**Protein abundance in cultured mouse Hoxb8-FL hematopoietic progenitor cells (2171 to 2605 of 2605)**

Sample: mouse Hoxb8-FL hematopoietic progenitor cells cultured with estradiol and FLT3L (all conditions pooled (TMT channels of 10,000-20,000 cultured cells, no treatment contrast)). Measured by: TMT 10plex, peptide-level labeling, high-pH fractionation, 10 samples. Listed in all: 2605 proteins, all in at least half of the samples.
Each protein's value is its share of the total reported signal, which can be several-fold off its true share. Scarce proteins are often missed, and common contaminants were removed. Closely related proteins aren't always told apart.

- Lgals3bp, Galectin-3-binding protein	39 ppm
- Cers2, Ceramide synthase 2	39 ppm
- Irf2bp1, Interferon regulatory factor 2-binding protein 1	39 ppm
- Stk38, Serine/threonine-protein kinase 38	39 ppm
- Mtx1, Metaxin-1	39 ppm
- Snrpa1, U2 small nuclear ribonucleoprotein A'	39 ppm
- Banf1, Barrier-to-autointegration factor	38 ppm
- Nrp1, Neuropilin-1	38 ppm
- Cd72, B-cell differentiation antigen CD72	38 ppm
- Ptgs1, Prostaglandin G/H synthase 1	38 ppm
- Mmtag2, Multiple myeloma tumor-associated protein 2 homolog	38 ppm
- Tomm22, Mitochondrial import receptor subunit TOM22 homolog	38 ppm
- Ergic3, Endoplasmic reticulum-Golgi intermediate compartment protein 3	38 ppm
- Mad1l1, Mitotic spindle assembly checkpoint protein MAD1	37 ppm
- Ap3b1, AP-3 complex subunit beta-1	37 ppm
- Patl1, Protein PAT1 homolog 1	37 ppm
- Tmed4, Transmembrane emp24 domain-containing protein 4	37 ppm
- Arhgef7, Rho guanine nucleotide exchange factor 7	37 ppm
- Cdc27, Cell division cycle protein 27 homolog	37 ppm
- Ap1g1, AP-1 complex subunit gamma-1	37 ppm
- Smn1, Survival motor neuron protein	37 ppm
- Glb1, Beta-galactosidase	37 ppm
- Sptlc2, Serine palmitoyltransferase 2	37 ppm
- Lig3, DNA ligase 3	36 ppm
- Dhx36, ATP-dependent DNA/RNA helicase DHX36	36 ppm
- Agps, Alkyldihydroxyacetonephosphate synthase, peroxisomal	36 ppm
- Smarcb1, SWI/SNF-related matrix-associated actin-dependent regulator of chromatin subfamily B member 1	36 ppm
- Pepd, Xaa-Pro dipeptidase	36 ppm
- Gabpb1, GA-binding protein subunit beta-1	36 ppm
- Mtpap, Poly(A) RNA polymerase, mitochondrial	36 ppm
- Polr1f, DNA-directed RNA polymerase I subunit RPA43	36 ppm
- Tmsb10, Thymosin beta-10	36 ppm
- Hexa, Beta-hexosaminidase subunit alpha	36 ppm
- Nup85, Nuclear pore complex protein Nup85	36 ppm
- G6pc3, Glucose-6-phosphatase 3	36 ppm
- Naxd, ATP-dependent (S)-NAD(P)H-hydrate dehydratase	36 ppm
- Hspa4l, Heat shock 70 kDa protein 4L	36 ppm
- Mob4, MOB-like protein phocein	36 ppm
- Kpna1, Importin subunit alpha-5	36 ppm
- Pom121, Nuclear envelope pore membrane protein POM 121	36 ppm
- Rnf114, E3 ubiquitin-protein ligase RNF114	36 ppm
- Smad5, Mothers against decapentaplegic homolog 5	35 ppm
- Slc29a1, Equilibrative nucleoside transporter 1	35 ppm
- Cdk5rap3, CDK5 regulatory subunit-associated protein 3	35 ppm
- Med12, Mediator of RNA polymerase II transcription subunit 12	35 ppm
- Znf622, Cytoplasmic 60S subunit biogenesis factor ZNF622	35 ppm
- Neu1, Sialidase-1	35 ppm
- Bax, Apoptosis regulator BAX	35 ppm
- Chmp2b, Charged multivesicular body protein 2b	35 ppm
- Fam76b, Protein FAM76B	35 ppm
- Mpp1, 55 kDa erythrocyte membrane protein	35 ppm
- Sipa1, Signal-induced proliferation-associated protein 1	35 ppm
- Spout1, 28S rRNA (uridine-N(3))-methyltransferase	35 ppm
- Glyr1, Cytokine-like nuclear factor N-PAC	35 ppm
- Nipbl, Nipped-B-like protein	34 ppm
- Exosc9, Exosome complex component RRP45	34 ppm
- Nufip2, FMR1-interacting protein NUFIP2	34 ppm
- Fkbp15, FK506-binding protein 15	34 ppm
- Mbnl3, Muscleblind-like protein 3	34 ppm
- Nsrp1, Nuclear speckle splicing regulatory protein 1	34 ppm
- Snap29, Synaptosomal-associated protein 29	34 ppm
- Xrn1, 5'-3' exoribonuclease 1	34 ppm
- Braf, Serine/threonine-protein kinase B-raf	34 ppm
- Myo5a, Unconventional myosin-Va	34 ppm
- Cyfip2, Cytoplasmic FMR1-interacting protein 2	34 ppm
- Il16, Pro-interleukin-16	34 ppm
- Ubqln1, Ubiquilin-1	34 ppm
- Ppp6r3, Serine/threonine-protein phosphatase 6 regulatory subunit 3	34 ppm
- Slc25a22, Mitochondrial glutamate carrier 1	33 ppm
- Ap1b1, AP-1 complex subunit beta-1	33 ppm
- Pnpt1, Polyribonucleotide nucleotidyltransferase 1, mitochondrial	33 ppm
- Ptpn2, Tyrosine-protein phosphatase non-receptor type 2	33 ppm
- Gapvd1, GTPase-activating protein and VPS9 domain-containing protein 1	33 ppm
- Lsm2, U6 snRNA-associated Sm-like protein LSm2	33 ppm
- Wdr33, pre-mRNA 3' end processing protein WDR33	33 ppm
- Dnaja3, DnaJ homolog subfamily A member 3, mitochondrial	33 ppm
- Prrc1, Protein PRRC1	33 ppm
- Sf3b5, Splicing factor 3B subunit 5	33 ppm
- Ccnt1, Cyclin-T1	33 ppm
- Tram1, Translocating chain-associated membrane protein 1	32 ppm
- Cops7b, COP9 signalosome complex subunit 7b	32 ppm
- Triap1, TP53-regulated inhibitor of apoptosis 1	32 ppm
- Trip12, E3 ubiquitin-protein ligase TRIP12	32 ppm
- Golga5, Golgin subfamily A member 5	32 ppm
- Lrrfip2, Leucine-rich repeat flightless-interacting protein 2	32 ppm
- Arf3, ADP-ribosylation factor 3	32 ppm
- Arhgef6, Rho guanine nucleotide exchange factor 6	32 ppm
- H6pd, GDH/6PGL endoplasmic bifunctional protein	32 ppm
- Prkra, Interferon-inducible double-stranded RNA-dependent protein kinase activator A	32 ppm
- Tp53bp1, TP53-binding protein 1	32 ppm
- Fcf1, rRNA-processing protein FCF1 homolog	32 ppm
- Crkl, Crk-like protein	32 ppm
- Sar1a, Small COPII coat GTPase SAR1A	32 ppm
- Polr2k, DNA-directed RNA polymerases I, II, and III subunit RPABC4	32 ppm
- Nrdc, Nardilysin	31 ppm
- Uchl4, Ubiquitin carboxyl-terminal hydrolase isozyme L4	31 ppm
- Aldh6a1, Methylmalonate-semialdehyde/malonate-semialdehyde dehydrogenase [acylating], mitochondrial	31 ppm
- Sdf4, 45 kDa calcium-binding protein	31 ppm
- Ehmt1, Histone-lysine N-methyltransferase EHMT1	31 ppm
- Hbs1l, HBS1-like protein	31 ppm
- Cnot3, CCR4-NOT transcription complex subunit 3	31 ppm
- Cars1, Cysteine--tRNA ligase, cytoplasmic	31 ppm
- Dhrs1, Dehydrogenase/reductase SDR family member 1	31 ppm
- Snx9, Sorting nexin-9	30 ppm
- Rbm4, RNA-binding protein 4	30 ppm
- Ccdc6, Coiled-coil domain-containing protein 6	30 ppm
- Uqcc1, Ubiquinol-cytochrome c reductase complex assembly factor 1	30 ppm
- Phip, PH-interacting protein	30 ppm
- Larp4, La-related protein 4	30 ppm
- Wdfy2, WD repeat and FYVE domain-containing protein 2	30 ppm
- Tomm20, Mitochondrial import receptor subunit TOM20 homolog	30 ppm
- Ankle2, Ankyrin repeat and LEM domain-containing protein 2	30 ppm
- Zw10, Centromere/kinetochore protein zw10 homolog	30 ppm
- Trmt1l, tRNA (guanine(27)-N(2))-dimethyltransferase	29 ppm
- Dhx30, ATP-dependent RNA helicase DHX30	29 ppm
- Thoc6, THO complex subunit 6 homolog	29 ppm
- Dtx3l, E3 ubiquitin-protein ligase DTX3L	29 ppm
- Igbp1, Immunoglobulin-binding protein 1	29 ppm
- Ncapg2, Condensin-2 complex subunit G2	29 ppm
- Chl1, Neural cell adhesion molecule L1-like protein	29 ppm
- Cpd, Carboxypeptidase D	29 ppm
- Pdcd2, Programmed cell death protein 2	29 ppm
- Nrp2, Neuropilin-2	29 ppm
- Tacc1, Transforming acidic coiled-coil-containing protein 1	29 ppm
- Acp6, Lysophosphatidic acid phosphatase type 6	28 ppm
- Mrpl13, Large ribosomal subunit protein uL13m	28 ppm
- Mrps10, Small ribosomal subunit protein uS10m	28 ppm
- Oga, Protein O-GlcNAcase	28 ppm
- Ddx10, Probable ATP-dependent RNA helicase DDX10	28 ppm
- Tra2a, Transformer-2 protein homolog alpha	28 ppm
- Zc3hc1, Zinc finger C3HC-type protein 1	28 ppm
- Fgfr1op2, FGFR1 oncogene partner 2 homolog	28 ppm
- Smc5, Structural maintenance of chromosomes protein 5	28 ppm
- Ccdc167, Coiled-coil domain-containing protein 167	28 ppm
- Birc6, Dual E2 ubiquitin-conjugating enzyme/E3 ubiquitin-protein ligase BIRC6	28 ppm
- Mrpl55, Large ribosomal subunit protein mL55	28 ppm
- Rmdn3, Regulator of microtubule dynamics protein 3	27 ppm
- Vps11, Vacuolar protein sorting-associated protein 11 homolog	27 ppm
- Ep300, Histone acetyltransferase p300	27 ppm
- Rbm27, RNA-binding protein 27	27 ppm
- Cul3, Cullin-3	27 ppm
- Mia3, Transport and Golgi organization protein 1 homolog	27 ppm
- Fam98a, Protein FAM98A	27 ppm
- Cmas, N-acylneuraminate cytidylyltransferase	27 ppm
- Psen1, Presenilin-1	27 ppm
- Ppp1r18, Phostensin	27 ppm
- Cdca7, Cell division cycle-associated protein 7	27 ppm
- Top3b, DNA topoisomerase 3-beta-1	27 ppm
- Ints6, Integrator complex subunit 6	27 ppm
- Ccnk, Cyclin-K	27 ppm
- Slc25a24, Mitochondrial adenyl nucleotide antiporter SLC25A24	26 ppm
- Ppwd1, Peptidylprolyl isomerase domain and WD repeat-containing protein 1	26 ppm
- Ube2q1, Ubiquitin-conjugating enzyme E2 Q1	26 ppm
- Pelo, Protein pelota homolog	26 ppm
- Edc3, Enhancer of mRNA-decapping protein 3	26 ppm
- Poglut2, Protein O-glucosyltransferase 2	26 ppm
- Pole, DNA polymerase epsilon catalytic subunit A	26 ppm
- Specc1, Cytospin-B	26 ppm
- Tmem214, Transmembrane protein 214	26 ppm
- Rpain, RPA-interacting protein	26 ppm
- Ubxn4, UBX domain-containing protein 4	26 ppm
- Stxbp5, Syntaxin-binding protein 5	26 ppm
- Mov10, Putative helicase MOV-10	26 ppm
- Snx3, Sorting nexin-3	26 ppm
- Prcp, Lysosomal Pro-X carboxypeptidase	26 ppm
- Taco1, Translational activator of cytochrome c oxidase 1	26 ppm
- Pan3, PAN2-PAN3 deadenylation complex subunit Pan3	26 ppm
- Ttll12, Tubulin--tyrosine ligase-like protein 12	25 ppm
- Tbcc, Tubulin-specific chaperone C	25 ppm
- Cdk9, Cyclin-dependent kinase 9	25 ppm
- Prmt3, Protein arginine N-methyltransferase 3	25 ppm
- Hddc2, 5'-deoxynucleotidase HDDC2	25 ppm
- Scrib, Protein scribble homolog	25 ppm
- Acbd3, Golgi resident protein GCP60	25 ppm
- Il1rap, Interleukin-1 receptor accessory protein	25 ppm
- Itprid2, Protein ITPRID2	25 ppm
- Rab31, Ras-related protein Rab-31	25 ppm
- Ppp4r3b, Serine/threonine-protein phosphatase 4 regulatory subunit 3B	25 ppm
- Steep1, STING ER exit protein	25 ppm
- Dpm1, Dolichol-phosphate mannosyltransferase subunit 1	25 ppm
- Tnrc6b, Trinucleotide repeat-containing gene 6B protein	25 ppm
- Jagn1, Protein jagunal homolog 1	25 ppm
- Xpo4, Exportin-4	25 ppm
- Aaas, Aladin	24 ppm
- Gmppa, Mannose-1-phosphate guanylyltransferase regulatory subunit alpha	24 ppm
- Cnot10, CCR4-NOT transcription complex subunit 10	24 ppm
- Cpsf2, Cleavage and polyadenylation specificity factor subunit 2	24 ppm
- Arfgef2, Brefeldin A-inhibited guanine nucleotide-exchange protein 2	24 ppm
- Parp2, Poly [ADP-ribose] polymerase 2	24 ppm
- Polr1g, DNA-directed RNA polymerase I subunit RPA34	24 ppm
- Chtop, Chromatin target of PRMT1 protein	24 ppm
- Ppp3ca, Protein phosphatase 3 catalytic subunit alpha	24 ppm
- Aim2, Interferon-inducible protein AIM2	24 ppm
- Asf1a, Histone chaperone ASF1A	24 ppm
- Rnf126, E3 ubiquitin-protein ligase RNF126	23 ppm
- Smpd4, Sphingomyelin phosphodiesterase 4	23 ppm
- Rala, Ras-related protein Ral-A	23 ppm
- Dctpp1, dCTP pyrophosphatase 1	23 ppm
- Hck, Tyrosine-protein kinase HCK	23 ppm
- Slc16a1, Monocarboxylate transporter 1	23 ppm
- Pold2, DNA polymerase delta subunit 2	23 ppm
- Sbno1, Protein strawberry notch homolog 1	23 ppm
- Trmt5, tRNA (guanine(37)-N(1))-methyltransferase	23 ppm
- Cd2bp2, CD2 antigen cytoplasmic tail-binding protein 2	23 ppm
- Rad23a, UV excision repair protein RAD23 homolog A	23 ppm
- Atf1, Cyclic AMP-dependent transcription factor ATF-1	23 ppm
- Elp1, Elongator complex protein 1	23 ppm
- Zmat2, Zinc finger matrin-type protein 2	23 ppm
- Comtd1, Catechol O-methyltransferase domain-containing protein 1	23 ppm
- Ccdc51, Mitochondrial potassium channel	22 ppm
- Acadvl, Very long-chain specific acyl-CoA dehydrogenase, mitochondrial	22 ppm
- Rfc2, Replication factor C subunit 2	22 ppm
- Rrp1, Ribosomal RNA processing protein 1 homolog A	22 ppm
- Golim4, Golgi integral membrane protein 4	22 ppm
- Acad8, Isobutyryl-CoA dehydrogenase, mitochondrial	22 ppm
- Cd2ap, CD2-associated protein	22 ppm
- Fancd2, Fanconi anemia group D2 protein homolog	22 ppm
- Usp19, Ubiquitin carboxyl-terminal hydrolase 19	22 ppm
- Ikzf3, Zinc finger protein Aiolos	22 ppm
- Plxnb2, Plexin-B2	22 ppm
- Cpsf7, Cleavage and polyadenylation specificity factor subunit 7	21 ppm
- Sqstm1, Sequestosome-1	21 ppm
- Ube2v2, Ubiquitin-conjugating enzyme E2 variant 2	21 ppm
- B4galt1, Beta-1,4-galactosyltransferase 1	21 ppm
- Smad2, Mothers against decapentaplegic homolog 2	21 ppm
- Rnf214, RING finger protein 214	21 ppm
- Os9, Protein OS-9	21 ppm
- Cdca7l, Cell division cycle-associated 7-like protein	21 ppm
- Ubr5, E3 ubiquitin-protein ligase UBR5	21 ppm
- Xpo7, Exportin-7	20 ppm
- Zeb2, Zinc finger E-box-binding homeobox 2	20 ppm
- Actr1b, Beta-centractin	20 ppm
- Dnajb12, DnaJ homolog subfamily B member 12	20 ppm
- Timeless, Protein timeless homolog	20 ppm
- Otulin, Ubiquitin thioesterase otulin	20 ppm
- Nup188, Nucleoporin NUP188	20 ppm
- Gtf3c4, General transcription factor 3C polypeptide 4	20 ppm
- Golph3, Golgi phosphoprotein 3	20 ppm
- Mrps30, Large ribosomal subunit protein mL65	20 ppm
- Wnk1, Serine/threonine-protein kinase WNK1	20 ppm
- Arid1b, AT-rich interactive domain-containing protein 1B	20 ppm
- Mrps34, Small ribosomal subunit protein mS34	20 ppm
- Exosc8, Exosome complex component RRP43	20 ppm
- Coasy, Bifunctional coenzyme A synthase	20 ppm
- Cdc26, Anaphase-promoting complex subunit CDC26	20 ppm
- Kri1, Protein KRI1 homolog	20 ppm
- Pfkm, ATP-dependent 6-phosphofructokinase, muscle type	19 ppm
- Vac14, Protein VAC14 homolog	19 ppm
- Rap1a, Ras-related protein Rap-1A	19 ppm
- Galk2, N-acetylgalactosamine kinase	19 ppm
- Kif20a, Kinesin-like protein KIF20A	19 ppm
- Appl1, DCC-interacting protein 13-alpha	19 ppm
- Pex19, Peroxisomal biogenesis factor 19	19 ppm
- Sco2, Protein SCO2 homolog, mitochondrial	19 ppm
- Ppp2cb, Serine/threonine-protein phosphatase 2A catalytic subunit beta isoform	19 ppm
- Ube2c, Ubiquitin-conjugating enzyme E2 C	19 ppm
- Rbm45, RNA-binding protein 45	19 ppm
- Drap1, Dr1-associated corepressor	19 ppm
- Tm7sf3, Transmembrane 7 superfamily member 3	19 ppm
- Ppp1r21, Protein phosphatase 1 regulatory subunit 21	19 ppm
- Pmm2, Phosphomannomutase 2	19 ppm
- Ppp1r8, Nuclear inhibitor of protein phosphatase 1	19 ppm
- Pwp1, Periodic tryptophan protein 1 homolog	19 ppm
- Ncaph2, Condensin-2 complex subunit H2	19 ppm
- Cc2d1a, Coiled-coil and C2 domain-containing protein 1A	19 ppm
- Otud5, OTU domain-containing protein 5	19 ppm
- Gins2, DNA replication complex GINS protein PSF2	19 ppm
- Clasp2, CLIP-associating protein 2	18 ppm
- Ube2z, Ubiquitin-conjugating enzyme E2 Z	18 ppm
- Dync1li2, Cytoplasmic dynein 1 light intermediate chain 2	18 ppm
- Txn2, Thioredoxin, mitochondrial	18 ppm
- Snx30, Sorting nexin-30	18 ppm
- Tpm1, Tropomyosin alpha-1 chain	18 ppm
- Kdm3a, Lysine-specific demethylase 3A	18 ppm
- Dennd4b, DENN domain-containing protein 4B	18 ppm
- Cgas, Cyclic GMP-AMP synthase	18 ppm
- Tnpo2, Transportin-2	18 ppm
- Ripor1, Rho family-interacting cell polarization regulator 1	18 ppm
- Rock1, Rho-associated protein kinase 1	18 ppm
- Cebpa, CCAAT/enhancer-binding protein alpha	18 ppm
- Ncoa5, Nuclear receptor coactivator 5	18 ppm
- Ercc2, General transcription and DNA repair factor IIH helicase subunit XPD	18 ppm
- Nbn, Nibrin	17 ppm
- Pgm3, Phosphoacetylglucosamine mutase	17 ppm
- Wdfy1, WD repeat and FYVE domain-containing protein 1	17 ppm
- Lamb1, Laminin subunit beta-1	17 ppm
- Oxr1, Oxidation resistance protein 1	17 ppm
- Strbp, Spermatid perinuclear RNA-binding protein	17 ppm
- Gtf3c1, General transcription factor 3C polypeptide 1	17 ppm
- Cnn2, Calponin-2	17 ppm
- Cd81, CD81 antigen	17 ppm
- Dnmt3a, DNA (cytosine-5)-methyltransferase 3A	17 ppm
- Lzic, Protein LZIC	17 ppm
- Phax, Phosphorylated adapter RNA export protein	17 ppm
- Cdk11b, Cyclin-dependent kinase 11B	17 ppm
- Pole4, DNA polymerase epsilon subunit 4	17 ppm
- Nes, Nestin	17 ppm
- Med1, Mediator of RNA polymerase II transcription subunit 1	17 ppm
- Tbc1d9b, TBC1 domain family member 9B	16 ppm
- Btf3l4, Transcription factor BTF3 homolog 4	16 ppm
- Cenph, Centromere protein H	16 ppm
- Exosc3, Exosome complex component RRP40	16 ppm
- Sar1b, Small COPII coat GTPase SAR1B	16 ppm
- Rela, Transcription factor p65	16 ppm
- Rpia, Ribose-5-phosphate isomerase	16 ppm
- Nup35, Nucleoporin NUP35	16 ppm
- Dpp8, Dipeptidyl peptidase 8	16 ppm
- Acyp1, Acylphosphatase-1	16 ppm
- Tom1, Target of Myb1 membrane trafficking protein	16 ppm
- Ddx51, ATP-dependent RNA helicase DDX51	15 ppm
- Dcaf1, DDB1- and CUL4-associated factor 1	15 ppm
- Map2k6, Dual specificity mitogen-activated protein kinase kinase 6	15 ppm
- Snap23, Synaptosomal-associated protein 23	15 ppm
- Bag3, BAG family molecular chaperone regulator 3	15 ppm
- Gtf3c5, General transcription factor 3C polypeptide 5	15 ppm
- Rhot1, Mitochondrial Rho GTPase 1	15 ppm
- Tdp2, Tyrosyl-DNA phosphodiesterase 2	15 ppm
- Anxa11, Annexin A11	15 ppm
- Eif4g3, Eukaryotic translation initiation factor 4 gamma 3	15 ppm
- Bysl, Bystin	15 ppm
- Strn, Striatin	14 ppm
- Vps16, Vacuolar protein sorting-associated protein 16 homolog	14 ppm
- Phf8, Histone lysine demethylase PHF8	14 ppm
- Trrap, Transformation/transcription domain-associated protein	14 ppm
- Sh3bp1, SH3 domain-binding protein 1	14 ppm
- Ppp4r3a, Serine/threonine-protein phosphatase 4 regulatory subunit 3A	14 ppm
- Slu7, Pre-mRNA-splicing factor SLU7	14 ppm
- Aurkb, Aurora kinase B	14 ppm
- Pten, Phosphatidylinositol 3,4,5-trisphosphate 3-phosphatase and dual-specificity protein phosphatase PTEN	14 ppm
- Tsen34, tRNA-splicing endonuclease subunit Sen34	14 ppm
- Def6, Differentially expressed in FDCP 6	14 ppm
- Nup107, Nuclear pore complex protein Nup107	13 ppm
- Grsf1, G-rich sequence factor 1	13 ppm
- Sugp1, SURP and G-patch domain-containing protein 1	13 ppm
- Tonsl, Tonsoku-like protein	13 ppm
- Psmd10, 26S proteasome non-ATPase regulatory subunit 10	13 ppm
- Cnnm3, Metal transporter CNNM3	13 ppm
- Rab37, Ras-related protein Rab-37	13 ppm
- Gid8, Glucose-induced degradation protein 8 homolog	13 ppm
- Rp2, Protein XRP2	13 ppm
- Golga3, Golgin subfamily A member 3	13 ppm
- Map3k7, Mitogen-activated protein kinase kinase kinase 7	13 ppm
- Lrp1, Prolow-density lipoprotein receptor-related protein 1	13 ppm
- Suz12, Polycomb protein Suz12	13 ppm
- Sting1, Stimulator of interferon genes protein	13 ppm
- Emc3, ER membrane protein complex subunit 3	13 ppm
- Mtor, Serine/threonine-protein kinase mTOR	13 ppm
- Pdzd8, PDZ domain-containing protein 8	12 ppm
- Themis2, Protein THEMIS2	12 ppm
- Osbpl5, Oxysterol-binding protein-related protein 5	12 ppm
- Rbm42, RNA-binding protein 42	12 ppm
- Ppp3cb, Serine/threonine-protein phosphatase 2B catalytic subunit beta isoform	12 ppm
- Smg6, Telomerase-binding protein EST1A	12 ppm
- Zfp2, Zinc finger protein ZFP2	12 ppm
- Chmp5, Charged multivesicular body protein 5	12 ppm
- Mta3, Metastasis-associated protein MTA3	12 ppm
- Hars2, Histidine--tRNA ligase, mitochondrial	12 ppm
- Ptpn18, Tyrosine-protein phosphatase non-receptor type 18	12 ppm
- Limch1, LIM and calponin homology domains-containing protein 1	12 ppm
- Srpk2, SRSF protein kinase 2	12 ppm
- Acot2, Acyl-coenzyme A thioesterase 2, mitochondrial	12 ppm
- Polr2d, DNA-directed RNA polymerase II subunit RPB4	12 ppm
- Ostf1, Osteoclast-stimulating factor 1	12 ppm
- LRWD1, Leucine-rich repeat and WD repeat-containing protein 1	11 ppm
- Washc2, WASH complex subunit 2	11 ppm
- Cstf2t, Cleavage stimulation factor subunit 2 tau variant	11 ppm
- Sipa1l1, Signal-induced proliferation-associated 1-like protein 1	11 ppm
- Cyfip1, Cytoplasmic FMR1-interacting protein 1	11 ppm
- Mavs, Mitochondrial antiviral-signaling protein	11 ppm
- Ppme1, Protein phosphatase methylesterase 1	11 ppm
- Ubqln4, Ubiquilin-4	11 ppm
- Nudt2, Bis(5'-nucleosyl)-tetraphosphatase [asymmetrical]	11 ppm
- Spdl1, Protein Spindly	11 ppm
- Lamtor1, Ragulator complex protein LAMTOR1	11 ppm
- Odf2, Outer dense fiber protein 2	10 ppm
- Ldb1, LIM domain-binding protein 1	10 ppm
- Cnpy4, Protein canopy homolog 4	10 ppm
- Nr3c1, Glucocorticoid receptor	10 ppm
- Sbf1, Myotubularin-related protein 5	10 ppm
- Fbxo3, F-box only protein 3	10 ppm
- Eif4ebp2, Eukaryotic translation initiation factor 4E-binding protein 2	10 ppm
- Mycbp2, E3 ubiquitin-protein ligase MYCBP2	10 ppm
- Mapk3, Mitogen-activated protein kinase 3	10 ppm
- Cfap418, Cilia- and flagella-associated protein 418	9.9 ppm
- Rock2, Rho-associated protein kinase 2	9.8 ppm
- Tmem165, Putative divalent cation/proton antiporter TMEM165	9.6 ppm
- Gorasp1, Golgi reassembly-stacking protein 1	9.5 ppm
- Dbn1, Drebrin	9.4 ppm
- Rab5b, Ras-related protein Rab-5B	9.1 ppm
- Reps1, RalBP1-associated Eps domain-containing protein 1	9 ppm
- Gsk3b, Glycogen synthase kinase-3 beta	9 ppm
- Crk, Adapter molecule crk	8.8 ppm
- Ehbp1l1, EH domain-binding protein 1-like protein 1	8.8 ppm
- Tssc4, U5 small nuclear ribonucleoprotein TSSC4	8.8 ppm
- Znf431, Zinc finger protein 431	8.7 ppm
- Ddi2, Protein DDI1 homolog 2	8.7 ppm
- Pcnt, Pericentrin	8.6 ppm
- Polr2m, DNA-directed RNA polymerase II subunit GRINL1A	8.6 ppm
- Copg2, Coatomer subunit gamma-2	8.6 ppm
- Dck, Deoxycytidine kinase	8.5 ppm
- Prorsd1, Prolyl-tRNA synthetase associated domain-containing protein 1	8.5 ppm
- Eml3, Echinoderm microtubule-associated protein-like 3	8.4 ppm
- Efl1, Elongation factor-like GTPase 1	7.6 ppm
- Cyb5a, Cytochrome b5	7.3 ppm
- Sh3kbp1, SH3 domain-containing kinase-binding protein 1	7.3 ppm
- Paip2b, Polyadenylate-binding protein-interacting protein 2B	7.3 ppm
- Pcm1, Pericentriolar material 1 protein	7.1 ppm
- Mta1, Metastasis-associated protein MTA1	7 ppm
- Lemd3, Inner nuclear membrane protein Man1	6.8 ppm
- Myh10, Myosin-10	6.6 ppm
- Cep250, Centrosome-associated protein CEP250	6.4 ppm
- Tubb1, Tubulin beta-1 chain	6.3 ppm
- Col4a1, Collagen alpha-1(IV) chain	6.2 ppm
- Lclat1, Lysocardiolipin acyltransferase 1	6 ppm
- Hspa1l, Heat shock 70 kDa protein 1-like	6 ppm
- Fam98b, Protein FAM98B	5.8 ppm
- Pik3r2, Phosphatidylinositol 3-kinase regulatory subunit beta	5.8 ppm
- Nde1, Nuclear distribution protein nudE homolog 1	5.7 ppm
- Htt, Huntingtin	5.7 ppm
- Dbr1, Lariat debranching enzyme	5.4 ppm
- Csnk1d, Casein kinase I isoform delta	5.1 ppm
- Rnf2, E3 ubiquitin-protein ligase RING2	5 ppm
- Ldlr, Low-density lipoprotein receptor	4.8 ppm
- Zcchc8, Zinc finger CCHC domain-containing protein 8	4.8 ppm
- Sec23a, Protein transport protein Sec23A	4.8 ppm
- Ints4, Integrator complex subunit 4	4.6 ppm
- Rbl1, Retinoblastoma-like protein 1	4.5 ppm
- Akap9, A-kinase anchor protein 9	4.3 ppm
- Naa16, N-alpha-acetyltransferase 16, NatA auxiliary subunit	4 ppm
- Serinc1, Serine incorporator 1	3.9 ppm
- Aldoc, Fructose-bisphosphate aldolase C	3.6 ppm
- Pygl, Glycogen phosphorylase, liver form	3.5 ppm
- Lsm1, U6 snRNA-associated Sm-like protein LSm1	3.3 ppm
- Pogz, Pogo transposable element with ZNF domain	3.1 ppm
- Prkdc, DNA-dependent protein kinase catalytic subunit	3 ppm